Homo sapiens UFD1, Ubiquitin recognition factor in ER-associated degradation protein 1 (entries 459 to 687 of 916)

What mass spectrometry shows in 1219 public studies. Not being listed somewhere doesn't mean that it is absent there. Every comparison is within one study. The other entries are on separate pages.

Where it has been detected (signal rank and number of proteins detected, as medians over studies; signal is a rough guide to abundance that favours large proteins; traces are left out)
- NALM-6 cells; rank 2300 of 8100 (1 study)
- memory T cells; rank 1900 of 5500 (1 study)
- Huh7 cells (Homo sapiens with Severe acute respiratory syndrome coronavirus 2); rank 2000 of 5900 (2 studies, 1700 to 2200)
- 92-1 cells; rank 1400 of 2900 (1 study)
- prostate; rank 1800 of 4700 (2 studies, 850 to 2700)
- U937 cells; rank 2000 of 5800 (5 studies, 1800 to 2800)
- patient-derived tumoroids; rank 2100 of 6600 (1 study)
- dentate gyrus; rank 1800 of 4900 (1 study)
- HGEK-16 gingival keratinocytes (Homo sapiens with Aggregatibacter actinomycetemcomitans); rank 1500 of 3300 (1 study)
- 2102Ep cells; rank 1500 of 3200 (1 study)
- RPE1 cells; rank 1600 of 3800 (4 studies, 1100 to 2000)
- left ventricle myocardium; rank 1300 of 2700 (1 study)
- OV231 cells; rank 2200 of 7200 (1 study)
- cortical organoids; rank 1800 of 4900 (4 studies, 1200 to 2300)
- kidney tubulointerstitium; rank 2200 of 6800 (1 study)
- coronary artery smooth muscle cells; rank 1600 of 3600 (2 studies, 1400 to 1700)
- exocrine pancreas; rank 2000 of 5800 (2 studies)
- cervical squamous cell carcinoma cells; rank 2100 of 6300 (1 study)
- BT40 cells; rank 1800 of 4600 (1 study)
- SCC13 cells; rank 1700 of 4400 (1 study)
- T cells; rank 1700 of 3900 (6 studies, 1100 to 2000)
- HGEK-16 gingival keratinocytes (Homo sapiens with Aggregatibacter aphrophilus); rank 1500 of 3300 (1 study)
- 293T cells; rank 2000 of 5400 (2 studies, 1900 to 2000)
- skeletal muscle myotubes; rank 1600 of 3400 (2 studies, 1500 to 1700)
- Caco-2 cells (Homo sapiens with Severe acute respiratory syndrome coronavirus 2); rank 1900 of 5100 (4 studies, 1700 to 2100)
- MD55A3 cells; rank 2400 of 7700 (1 study)
- H9 embryonic stem cells; rank 1800 of 4600 (1 study)
- sputum; rank 1400 of 2600 (1 study)
- HSB-2 cells; rank 1600 of 3300 (1 study)
- skin; rank 1600 of 3700 (7 studies, 370 to 1900)
- ALL-SIL cells; rank 1600 of 3300 (1 study)
- HGEK-16 gingival keratinocytes (Homo sapiens with Aggregatibacter aphrophilus with Aggregatibacter actinomycetemcomitans); rank 1600 of 3300 (1 study)
- HBEC3-KT cells; rank 1800 of 4600 (1 study)
- astrocytes (Homo sapiens with Human immunodeficiency virus 1 with Severe acute respiratory syndrome coronavirus 2); rank 2000 of 5600 (1 study)
- CCRF-CEM cells; rank 1600 of 3600 (1 study)
- MKN cells; rank 1300 of 2200 (1 study)
- N/TERT keratinocytes; rank 1900 of 4700 (1 study)
- MKL-1 cells (Homo sapiens with Merkel cell polyomavirus); rank 1700 of 3900 (1 study)
- AML cells; rank 2100 of 6000 (3 studies, 1600 to 2700)
- MM6 cells; rank 2100 of 5900 (1 study)
- MDA-MB-435 cells; rank 1200 of 2000 (1 study)
- OCI-AML2 cells; rank 2000 of 5200 (2 studies, 1600 to 2400)
- CD8+ T cells; rank 1400 of 2600 (3 studies, 870 to 1400)
- UPMM2 cells; rank 1500 of 3000 (1 study)
- skull bone marrow; rank 1800 of 4300 (1 study)
- motor cortex; rank 1500 of 3000 (1 study)
- Hs 766T cells; rank 1400 of 2400 (2 studies, 1300 to 1400)
- OCI cells; rank 1500 of 2900 (1 study)
- pancreatic neuroendocrine neoplasm; rank 2300 of 7000 (1 study)
- UT-7 cells; rank 2100 of 5900 (1 study)
- PL45 cells; rank 1400 of 2500 (1 study)
- SCC-25 cells; rank 1600 of 3300 (1 study)
- tumor pericytes; rank 2100 of 5600 (1 study)
- KG-1a cells; rank 2200 of 6000 (1 study)
- liver sinusoidal endothelial cells; rank 2300 of 6800 (1 study)
- HEL92.1.7 cells; rank 2100 of 5800 (1 study)
- NB4 cells; rank 2000 of 4900 (2 studies, 1600 to 2300)
- HBLAK cells; rank 1400 of 2400 (1 study)
- trophoblast stem cells; rank 2000 of 5200 (2 studies, 1700 to 2300)
- kidney tubules; rank 2000 of 5000 (1 study)
- HGEK-16 gingival keratinocytes; rank 1600 of 3100 (1 study)
- COR-L24 cells; rank 2600 of 8500 (1 study)
- naive pluripotent stem cells; rank 1900 of 4300 (1 study)
- transplanted colon organoids; rank 1900 of 4700 (1 study)
- Caco-2 cells; rank 2000 of 4900 (4 studies, 1400 to 2600)
- pancreatic cancer cell lines; rank 1700 of 3500 (1 study)
- KARPAS-45 cells; rank 1600 of 3400 (1 study)
- LN-18 cells; rank 1400 of 2300 (1 study)
- NUGC-4 cells; rank 1400 of 2300 (1 study)
- colorectal tumor; rank 2000 of 5100 (4 studies, 1800 to 2300)
- KGN cells; rank 1800 of 4100 (3 studies, 1800 to 2000)
- MKN45 cells; rank 1400 of 2400 (1 study)
- A1847 cells; rank 1900 of 4400 (1 study)
- colorectal cancer organoids; rank 2300 of 6200 (3 studies, 1300 to 2400)
- cerebellum; rank 1800 of 3700 (3 studies, 1700 to 2300)
- lung tumor; rank 2000 of 4700 (5 studies, 1500 to 2800)
- glioblastoma tumor; rank 1600 of 3100 (1 study)
- ML-2 cells; rank 2200 of 5800 (1 study)
- carotid atherosclerotic plaque; rank 1900 of 4400 (1 study)
- adipose-derived stem cells; rank 1600 of 3100 (1 study)
- pancreatic duct-like organoids; rank 1900 of 4200 (1 study)
- UPMM3 cells; rank 1600 of 3200 (1 study)
- jejunal enterocytes; rank 2300 of 6200 (1 study)
- DLD-1 cells; rank 1800 of 3800 (9 studies, middle half 1300 to 2100)
- SK-N-SH cells (Homo sapiens with West Nile virus); rank 1600 of 3200 (1 study)
- granulosa cells; rank 2000 of 4600 (3 studies, 970 to 2200)
- hepatic stellate cells; rank 2300 of 6400 (1 study)
- white matter; rank 1700 of 3600 (3 studies, 1600 to 1800)
- VM-Cub-1 cells; rank 1400 of 2400 (1 study)
- retinal pigment epithelium; rank 2500 of 7100 (1 study)
- esophagus; rank 2200 of 5900 (2 studies, 2200 to 2300)
- WM239A cells; rank 2500 of 7200 (1 study)
- THP-1 cells (Homo sapiens with Mycobacterium marinum); rank 1600 of 3100 (1 study)
- tumor interstitial fluid; rank 1400 of 2200 (1 study)
- SIG-M5 cells; rank 2200 of 5800 (1 study)
- ReN-derived astrocytes; rank 1400 of 2300 (1 study)
- P12-ICHIKAWA cells; rank 1700 of 3300 (1 study)
- UM-UC-3 cells; rank 1900 of 4100 (2 studies, 1600 to 2200)
- KURAMOCHI cells; rank 2100 of 5100 (1 study)
- substantia nigra; rank 2100 of 5000 (2 studies, 1900 to 2300)
- 143B cells; rank 2000 of 4500 (1 study)
- mesangial cells; rank 2500 of 6800 (1 study)
- right ventricle myocardium; rank 1500 of 2600 (1 study)
- SD-1 cells; rank 2300 of 5700 (1 study)
- RPTEC/TERT1 cells; rank 1700 of 3300 (2 studies, 1700 to 1800)
- dorsolateral prefrontal cortex; rank 1600 of 2800 (1 study)
- pleura; rank 2200 of 5500 (1 study)
- acute myeloid leukemia cells; rank 2000 of 4300 (1 study)
- NCI-H292 cells; rank 1300 of 2000 (1 study)
- amnion; rank 1400 of 2100 (1 study)
- Expi293F cells; rank 1700 of 3400 (1 study)
- IMR-32 cells; rank 1700 of 3200 (1 study)
- skull; rank 2000 of 4200 (2 studies, 1800 to 2100)
- nasal epithelium ALI culture; rank 2000 of 4300 (1 study)
- colon; rank 2000 of 4400 (7 studies, 940 to 2900)
- dental pulp stem cells; rank 2000 of 4400 (1 study)
- pancreatic cancer cells; rank 2400 of 6300 (3 studies, 1200 to 2600)
- WaGa cells (Homo sapiens with Merkel cell polyomavirus); rank 1900 of 4200 (1 study)
- OCI-AML5 cells; rank 2300 of 5900 (1 study)
- bronchoalveolar lavage fluid; rank 1700 of 3200 (2 studies, 660 to 2800)
- neutrophils; rank 1700 of 3100 (4 studies, 1300 to 2100)
- Tig120 fibroblasts; rank 1800 of 3500 (1 study)
- SK-HEP-1 cells; rank 1800 of 3600 (1 study)
- vertebra bone marrow; rank 2200 of 5400 (1 study)
- C3A cells; rank 1800 of 3400 (1 study)
- brainstem organoids; rank 1700 of 3000 (1 study)
- macrophages; rank 1800 of 3600 (2 studies, 1800 to 1900)
- MCF7-TR cells; rank 1700 of 3100 (1 study)
- nasal epithelium ALI culture (Homo sapiens with Severe acute respiratory syndrome coronavirus 2); rank 2000 of 4300 (1 study)
- Patu-T cells; rank 1600 of 2800 (1 study)
- soleus muscle; rank 2100 of 4700 (2 studies, 800 to 3400)
- HepaRG cells; rank 1500 of 2300 (2 studies, 1300 to 1700)
- KYSE-270 cells; rank 2800 of 8300 (1 study)
- H1688 cells; rank 1400 of 2200 (1 study)
- HPNE cells; rank 2200 of 4900 (1 study)
- THP-1 macrophages (Homo sapiens with Vaccinia virus); rank 2600 of 7200 (1 study)
- iPSC-derived microglia; rank 2500 of 6500 (3 studies, 2100 to 2700)
- kidney cortex; rank 2100 of 4600 (2 studies, 2000 to 2200)
- SK-N-SH cells; rank 1800 of 3300 (1 study)
- PL-21 cells; rank 2400 of 5700 (1 study)
- PEER cells; rank 1800 of 3400 (1 study)
- neuroepithelial stem cells; rank 1800 of 3200 (1 study)
- urothelial cells (Homo sapiens with BK polyomavirus); rank 2700 of 7500 (1 study)
- craniopharyngioma; rank 1900 of 3600 (1 study)
- peripheral blood leukocytes; rank 2000 of 4100 (1 study)
- 1411H cells; rank 1400 of 2100 (1 study)
- aortic smooth muscle cells; rank 2300 of 5300 (1 study)
- pancreatic β-like cell spheroids; rank 1500 of 2400 (1 study)
- SUIT-2 cells; rank 1600 of 2500 (1 study)
- HepAD38 cells; rank 2100 of 4400 (1 study)
- brown adipocytes; rank 1700 of 3100 (1 study)
- low-density neutrophils; rank 1800 of 3200 (1 study)
- OE33 cells; rank 2100 of 4600 (2 studies, 1800 to 2500)
- SiHa cells (Homo sapiens with Human papillomavirus type 16); rank 2000 of 3900 (1 study)
- BT12 cells; rank 1500 of 2400 (1 study)
- 2-cell embryo; rank 2500 of 6100 (1 study)
- Huh7 xenograft tumor (Homo sapiens with Mus musculus); rank 2100 of 4400 (1 study)
- 451Lu cells; rank 2000 of 4000 (1 study)
- urothelial cells; rank 2800 of 7500 (1 study)
- ChiPS4 cells; rank 2000 of 3900 (1 study)
- BxPC-3 cells; rank 1500 of 2400 (1 study)
- HFF-1 cells (Homo sapiens with Monkeypox virus); rank 1800 of 3000 (1 study)
- QH cells; rank 1900 of 3500 (1 study)
- patient-derived glioblastoma cells; rank 2100 of 4100 (1 study)
- HPDE cells; rank 1600 of 2500 (1 study)
- MOLT-16 cells; rank 1900 of 3400 (1 study)
- SK-N-SH cells (Homo sapiens with Japanese encephalitis virus); rank 1800 of 3200 (1 study)
- SCaBER cells; rank 2400 of 5400 (1 study)
- RS4;11 cells; rank 2500 of 5800 (1 study)
- Ewing sarcoma xenograft tumors (Homo sapiens with Mus musculus); rank 2400 of 5600 (1 study)
- SQ20B cells; rank 1900 of 3200 (1 study)
- myotubes; rank 1900 of 3500 (2 studies, 1400 to 2500)
- OVCAR-8 cells; rank 2600 of 6300 (2 studies, 2100 to 3100)
- trigeminal ganglion; rank 1600 of 2300 (1 study)
- bone marrow plasma cells; rank 2300 of 4900 (2 studies, 2200 to 2400)
- LGG275 astrocytoma cells; rank 2400 of 5300 (1 study)
- iPSC-derived podocytes; rank 1900 of 3400 (1 study)
- 3D bone model; rank 1900 of 3300 (1 study)
- CD8+ T cell clones; rank 1800 of 2800 (1 study)
- OMM2.3 cells; rank 1900 of 3300 (1 study)
- frontal cortex; rank 2100 of 4100 (3 studies, 1100 to 2500)
- hippocampus; rank 2100 of 4200 (3 studies, 1700 to 3100)
- hematopoietic stem cells; rank 2000 of 3500 (1 study)
- liver; rank 2300 of 4900 (14 studies, middle half 2100 to 2500)
- PSN1 cells; rank 3100 of 8900 (1 study)
- teratoma; rank 2000 of 3400 (1 study)
- induced hepatocytes; rank 2600 of 5900 (1 study)
- placenta; rank 1700 of 2500 (1 study)
- cortical plate; rank 1700 of 2600 (1 study)
- skin-derived mast cells; rank 2100 of 4100 (1 study)
- uterine fluid; rank 1700 of 2400 (1 study)
- OCI-AML3 cells; rank 2200 of 4300 (3 studies, 1700 to 2300)
- hippocampal graft (Homo sapiens with Mus musculus); rank 3000 of 7600 (1 study)
- TEX cells; rank 2800 of 6800 (1 study)
- HPAF-II cells; rank 2100 of 3800 (2 studies, 1800 to 2300)
- circulating osteoprogenitor cells; rank 1800 of 2900 (1 study)
- H1975 cells; rank 1900 of 3000 (1 study)
- germinal vesicle oocytes; rank 2600 of 6000 (1 study)
- SKM-1 cells; rank 2600 of 6000 (1 study)
- KG-1 cells; rank 2600 of 6000 (1 study)
- THP-1 cells (Homo sapiens with Semliki Forest virus); rank 2400 of 4900 (1 study)
- EOL-1 cells; rank 2600 of 5900 (1 study)
- limbal epithelial stem cells; rank 2200 of 4100 (1 study)
- bone marrow mesenchymal stem cells; rank 1800 of 2900 (2 studies, 1100 to 2600)
- anus; rank 1700 of 2600 (1 study)
- SW1710 cells; rank 1700 of 2500 (1 study)
- CD34+ bone marrow cells; rank 2200 of 4100 (1 study)
- jejunal mucosa; rank 2800 of 6400 (1 study)
- H226 cells; rank 1900 of 3100 (1 study)
- ventricular zone; rank 1800 of 2600 (1 study)
- PeTa cells; rank 2100 of 3700 (1 study)
- SU-DIPGXIII cells; rank 1800 of 2600 (1 study)
- imBMEP-A cells; rank 2100 of 3500 (1 study)
- OMM2.5 cells; rank 2000 of 3400 (1 study)
- AMO-1 cells; rank 2200 of 3900 (2 studies, 1500 to 2900)
- renal proximal tubular epithelial cells; rank 3000 of 7500 (1 study)
- frontal lobe; rank 1900 of 3000 (1 study)
- parietal cortex; rank 2100 of 3700 (1 study)
- hepatocyte spheroids; rank 2100 of 3700 (1 study)
- temporal cortex; rank 2600 of 5300 (1 study)
- Capan-2 cells; rank 2500 of 4900 (1 study)
- epithelial cells; rank 1900 of 2900 (1 study)
- kidney organoids; rank 2200 of 3800 (2 studies, 1900 to 2400)
- C-28/I2 cells; rank 2200 of 3800 (1 study)
- MUTZ-3 cells; rank 2300 of 4200 (1 study)
- renal proximal tubular epithelial cells (Homo sapiens with BK polyomavirus); rank 3100 of 7500 (1 study)
- iPSC-derived midbrain progenitor cells; rank 2900 of 6700 (1 study)
- bone marrow stromal stem cells; rank 2200 of 3700 (1 study)
- PLB-985 cells; rank 2800 of 5900 (1 study)